## Mus musculus Twinfilin-2 (Twf2) (entries 1 to 201 of 402)

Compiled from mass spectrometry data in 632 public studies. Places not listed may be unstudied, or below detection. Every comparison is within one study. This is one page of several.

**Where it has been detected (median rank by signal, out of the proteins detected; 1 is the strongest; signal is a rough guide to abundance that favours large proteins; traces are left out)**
* spleen T cells | no. 180 of 3300 (1 study)
* bone marrow neutrophils | no. 230 of 3700 (4 studies, 130 to 390)
* marginal zone B cells | no. 270 of 4900 (1 study)
* splenic marginal zone B cells | no. 270 of 4900 (1 study)
* lung neutrophils | no. 250 of 4000 (2 studies, 120 to 380)
* spinal cord macrophages | no. 390 of 8400 (1 study)
* blood progenitor cells | no. 410 of 8300 (1 study)
* naive CD8+ T cells | no. 310 of 4700 (2 studies, 160 to 460)
* blood myeloid cells | no. 350 of 6000 (1 study)
* naive CD4+ T cells | no. 280 of 3500 (4 studies, 72 to 520)
* bone marrow monocytes | no. 310 of 4100 (1 study)
* osteoclasts | no. 290 of 3400 (1 study)
* blood basophils | no. 300 of 3700 (1 study)
* Hoxb8-derived neutrophils | no. 310 of 3900 (1 study)
* cultured microglia | no. 450 of 7000 (1 study)
* activated splenocytes | no. 390 of 5000 (1 study)
* AML cells | no. 420 of 5600 (1 study)
* MutuDC cells | no. 520 of 6400 (1 study)
* spleen B cells | no. 500 of 5900 (2 studies, 430 to 580)
* γδT17 cells | no. 520 of 6100 (1 study)
* microglia | no. 500 of 5600 (10 studies, middle half 460 to 530)
* preosteoclasts | no. 500 of 5600 (1 study)
* dorsal root ganglion macrophages | no. 320 of 1900 (1 study)
* T-cell blasts | no. 480 of 4100 (1 study)
* diaphragm | no. 590 of 6100 (1 study)
* alveolar macrophages | no. 490 of 4000 (1 study)
* Hoxb8-derived macrophages | no. 570 of 5100 (2 studies, 520 to 610)
* CD4+ T cells | no. 640 of 6100 (9 studies, middle half 380 to 820)
* peritoneal exudate cells | no. 570 of 4700 (1 study)
* peritoneal mast cells | no. 580 of 4700 (1 study)
* T cells | no. 610 of 5100 (4 studies, 350 to 900)
* peritoneal macrophages | no. 730 of 6800 (1 study)
* kidney glomerulus | no. 830 of 8800 (1 study)
* muscle-tendon junction | no. 540 of 3400 (1 study)
* splenic CD4+ T cells | no. 400 of 1700 (1 study)
* spleen | no. 760 of 6100 (13 studies, middle half 640 to 1000)
* lineage-negative bone marrow cells | no. 620 of 4000 (1 study)
* bone marrow inflammatory monocytes | no. 830 of 6700 (1 study)
* monocytic MDSCs | no. 440 of 1900 (1 study)
* bone marrow-derived macrophages | no. 620 of 3600 (13 studies, middle half 550 to 840)
* activated B cells | no. 920 of 7800 (2 studies, 740 to 1100)
* natural killer cells | no. 720 of 4600 (2 studies, 370 to 1100)
* synovial fluid | no. 480 of 2000 (1 study)
* splenic red pulp macrophages | no. 880 of 6400 (1 study)
* thymus | no. 980 of 7800 (3 studies, 520 to 1300)
* CD8+ T cells | no. 910 of 6500 (15 studies, middle half 750 to 1200)
* BV-2 cells | no. 880 of 6000 (5 studies, 710 to 1300)
* muscle | no. 680 of 3500 (2 studies, 680 to 690)
* skeletal muscle fibers | no. 470 of 1700 (2 studies, 380 to 560)
* cytotoxic T cells | no. 940 of 6600 (5 studies, 600 to 1100)
* Th17 cells | no. 790 of 4600 (2 studies, 750 to 830)
* forearm bone | no. 940 of 6400 (1 study)
* B cells | no. 940 of 6000 (3 studies, 420 to 1600)
* J774A.1 cells | no. 950 of 5900 (1 study)
* LSK hematopoietic stem and progenitor cells | no. 480 of 1500 (1 study)
* pre-B cells | no. 680 of 3000 (2 studies, 620 to 740)
* calvaria | no. 850 of 4600 (1 study)
* soleus muscle | no. 820 of 4200 (5 studies, 700 to 1600)
* Hoxb8 progenitor cells | no. 880 of 4800 (1 study)
* glomerular endothelial cells | no. 810 of 4000 (1 study)
* cultured hippocampal neurons | no. 850 of 4400 (1 study)
* bone marrow-derived macrophages (Mus musculus with Mycobacterium avium) | no. 610 of 2100 (1 study)
* pelvis | no. 1000 of 6100 (1 study)
* bone marrow | no. 680 of 2600 (5 studies, 470 to 780)
* RAW264.7 cells | no. 930 of 4900 (5 studies, 740 to 1300)
* peripheral nerve | no. 720 of 2900 (1 study)
* immortalized macrophages | no. 780 of 3400 (2 studies, 760 to 810)
* corpus callosum | no. 960 of 5100 (2 studies, 660 to 1300)
* thoracic aorta | no. 1200 of 7900 (1 study)
* mesangial cells | no. 820 of 3500 (1 study)
* immortalized bone marrow-derived macrophages | no. 960 of 4800 (4 studies, 910 to 1300)
* tendon | no. 840 of 3600 (1 study)
* cardiomyocytes | no. 880 of 3900 (2 studies, 650 to 1100)
* B16 cells | no. 1100 of 5600 (1 study)
* induced regulatory T cells | no. 870 of 3800 (1 study)
* spermatogonia | no. 1100 of 5900 (2 studies, 520 to 1700)
* bone marrow-derived dendritic cells | no. 770 of 2900 (2 studies, 470 to 1100)
* liver endothelial cells | no. 920 of 4100 (1 study)
* femur | no. 1100 of 6200 (1 study)
* preMegE bone marrow progenitors | no. 950 of 4200 (1 study)
* bone marrow pro/pre-B cells | no. 950 of 4200 (1 study)
* glomeruli | no. 1500 of 9700 (1 study)
* brain | no. 1100 of 5000 (42 studies, middle half 970 to 1500)
* macrophages | no. 1100 of 5500 (2 studies, 720 to 1500)
* cortical GFP-negative cells | no. 950 of 3900 (2 studies, 780 to 1100)
* midbrain | no. 1100 of 5100 (1 study)
* lymph node T cells | no. 1300 of 7000 (1 study)
* C2C12 myoblasts | no. 640 of 1700 (1 study)
* triceps brachii muscle | no. 700 of 2000 (1 study)
* cerebral cortex | no. 1100 of 4500 (15 studies, middle half 930 to 1400)
* activated T cells | no. 760 of 2300 (1 study)
* pancreatic cancer organoids | no. 1200 of 5100 (1 study)
* BMA3.1A7 cells | no. 1200 of 5500 (1 study)
* forebrain | no. 1100 of 4700 (2 studies, 780 to 1500)
* Th2 cells | no. 1400 of 7200 (2 studies, 1300 to 1500)
* motor cortex | no. 750 of 2100 (1 study)
* leukemia stem cells | no. 1300 of 6100 (2 studies, 1000 to 1600)
* activated CD4+ T cells | no. 1100 of 4600 (2 studies, 880 to 1400)
* extensor digitorum longus muscle | no. 990 of 3400 (2 studies, 780 to 1200)
* hippocampus | no. 1100 of 4100 (44 studies, middle half 820 to 1400)
* lung | no. 1300 of 5700 (19 studies, middle half 970 to 1700)
* left atrium | no. 1300 of 5300 (2 studies, 1200 to 1300)
* Hoxb8-FL cells | no. 880 of 2600 (1 study)
* gastruloids | no. 1200 of 5000 (1 study)
* Ba/F3 cells | no. 1200 of 4900 (3 studies, 1200 to 2000)
* brain endothelial cells | no. 1200 of 4300 (5 studies, 760 to 1800)
* skin | no. 1300 of 5100 (2 studies, 810 to 1700)
* striatum | no. 1300 of 5100 (9 studies, middle half 890 to 1500)
* hippocampal graft (Homo sapiens with Mus musculus) | no. 1600 of 7600 (1 study)
* gastrocnemius muscle | no. 1100 of 3400 (5 studies, 640 to 1700)
* small cell lung cancer cells | no. 1400 of 5700 (1 study)
* right atrium | no. 1300 of 5500 (2 studies, 1200 to 1500)
* liver-recruited macrophages | no. 1200 of 4600 (1 study)
* RAW264.7 cells (Mus musculus with Streptococcus suis) | no. 970 of 2800 (1 study)
* kidney abscess (Mus musculus with Staphylococcus aureus) | no. 840 of 2100 (1 study)
* skin fibroblasts | no. 1400 of 5400 (1 study)
* cortex | no. 940 of 2500 (5 studies, 180 to 1300)
* N9 microglia | no. 1500 of 6300 (1 study)
* prefrontal cortex | no. 1400 of 5600 (4 studies, 870 to 1800)
* KPK cells | no. 1100 of 3700 (1 study)
* medial prefrontal cortex | no. 930 of 2400 (1 study)
* dentate gyrus | no. 1200 of 3800 (2 studies, 720 to 1700)
* frontal cortex | no. 1400 of 5400 (2 studies, 1400 to 1500)
* mixed forebrain culture | no. 1100 of 3300 (1 study)
* bEnd.3 cells | no. 1400 of 5300 (2 studies, 1300 to 1600)
* nucleus accumbens | no. 1200 of 3600 (2 studies, 1100 to 1200)
* bone marrow-derived dendritic cells (Mus musculus with Murine coronavirus) | no. 990 of 2600 (1 study)
* heart left ventricle | no. 1000 of 2900 (7 studies, 550 to 1600)
* lung tumor | no. 1400 of 5000 (2 studies, 1200 to 1500)
* visceral adipose tissue | no. 1600 of 6300 (2 studies, 1400 to 1800)
* hematopoietic progenitor cells | no. 1600 of 6600 (1 study)
* heart | no. 1300 of 3900 (29 studies, middle half 1000 to 1600)
* tibialis anterior muscle | no. 910 of 2000 (3 studies, 830 to 1300)
* quadriceps muscle | no. 1100 of 3100 (3 studies, 800 to 2000)
* ML-1 cells | no. 1700 of 7000 (1 study)
* pluripotent stem cells | no. 1700 of 7000 (1 study)
* cortico-hippocampal neurons | no. 1300 of 3800 (1 study)
* lung adenocarcinoma cells | no. 1600 of 5500 (1 study)
* flexor digitorum brevis muscle | no. 860 of 1700 (1 study)
* skeletal muscle | no. 1200 of 3500 (14 studies, middle half 1100 to 1500)
* IMG microglial cells | no. 1900 of 7700 (2 studies, 1800 to 1900)
* thalamus | no. 2000 of 8800 (1 study)
* tenocytes | no. 1700 of 6200 (1 study)
* aortic arch | no. 870 of 1700 (1 study)
* saliva | no. 1100 of 2700 (1 study)
* CGR8 cells | no. 1700 of 6000 (1 study)
* left ventricle | no. 1500 of 4800 (5 studies, 900 to 2100)
* retinal progenitor cells | no. 1500 of 4700 (1 study)
* glomerulus | no. 1500 of 5100 (4 studies, 1200 to 2900)
* embryonic stem cells | no. 1500 of 5000 (25 studies, middle half 1100 to 1700)
* LLC cells | no. 1600 of 5500 (1 study)
* iKras PDAC cells | no. 1600 of 5100 (1 study)
* subcutaneous adipose tissue | no. 1700 of 6200 (2 studies, 1400 to 2100)
* heart infarct border zone | no. 1200 of 2900 (1 study)
* subcutaneous white adipose tissue | no. 1800 of 6100 (3 studies, 1700 to 2100)
* fetal liver HSPCs | no. 1400 of 3800 (1 study)
* KP-1 cells | no. 1400 of 3600 (1 study)
* round spermatids | no. 1900 of 7000 (1 study)
* liver sinusoidal endothelial cells | no. 1900 of 6500 (1 study)
* brainstem | no. 1700 of 5000 (2 studies, 1500 to 1800)
* epididymal white adipose tissue | no. 1800 of 5500 (4 studies, 1300 to 2200)
* ileum | no. 1500 of 3800 (2 studies, 940 to 2000)
* cortical cultures (Mus musculus with Human alphaherpesvirus 1) | no. 1500 of 4100 (1 study)
* neuroblastoma tumor | no. 2200 of 8200 (2 studies, 2000 to 2400)
* gonadal white adipocytes | no. 2100 of 7600 (1 study)
* embryo head | no. 2100 of 7400 (1 study)
* posterior presomitic mesoderm | no. 2100 of 7400 (1 study)
* embryonic cerebral cortex | no. 1900 of 6200 (2 studies, 1800 to 2100)
* head | no. 1900 of 5800 (1 study)
* C2C12 cells | no. 1900 of 6100 (2 studies, 880 to 2900)
* spermatocytes | no. 2100 of 7000 (1 study)
* preCFU-E bone marrow progenitors | no. 1600 of 4400 (1 study)
* pericytes | no. 1800 of 5000 (1 study)
* cortical cultures | no. 1600 of 4200 (1 study)
* spinal cord neural stem cells | no. 1900 of 5400 (1 study)
* anterior presomitic mesoderm | no. 2200 of 7500 (1 study)
* hypothalamus | no. 1800 of 5000 (8 studies, middle half 1500 to 2600)
* neural stem cells | no. 1700 of 4000 (3 studies, 1500 to 3300)
* sciatic nerve | no. 2100 of 6400 (5 studies, 800 to 2500)
* hematopoietic stem cells | no. 1900 of 5100 (2 studies, 470 to 3300)
* cortical neurons (Mus musculus with West Nile virus) | no. 1800 of 4800 (1 study)
* colon | no. 1700 of 3900 (7 studies, 1400 to 2000)
* C2C12 myotubes | no. 1600 of 3700 (4 studies, 1000 to 4000)
* brown adipose tissue | no. 1800 of 4700 (7 studies, 1200 to 3200)
* embryonic fibroblasts | no. 2100 of 5900 (20 studies, middle half 1500 to 2600)
* lung tumor-derived cells | no. 1200 of 2000 (1 study)
* oocytes | no. 1600 of 3600 (3 studies, 1200 to 2400)
* testis | no. 2200 of 6600 (6 studies, 1400 to 3500)
* right ventricle | no. 1900 of 4900 (3 studies, 920 to 2100)
* adipose tissue | no. 2200 of 6500 (1 study)
* GT1-7 cells | no. 1700 of 3700 (1 study)
* cancer-associated fibroblasts | no. 2000 of 5500 (1 study)
* fibroblasts | no. 2200 of 6400 (2 studies, 1700 to 2700)
* CLU177 cells | no. 1800 of 4100 (1 study)
* spinal cord stem cell cultures | no. 1900 of 4900 (1 study)
* primary neurons | no. 2700 of 9200 (1 study)
* mast cells | no. 2300 of 6600 (1 study)
* cerebellum | no. 2100 of 5500 (9 studies, middle half 1700 to 2200)
* inhibitory forebrain neurons | no. 1700 of 3800 (1 study)
* gonadal adipose tissue | no. 2300 of 6400 (1 study)
* dentate gyrus granule cell layer | no. 1700 of 3700 (1 study)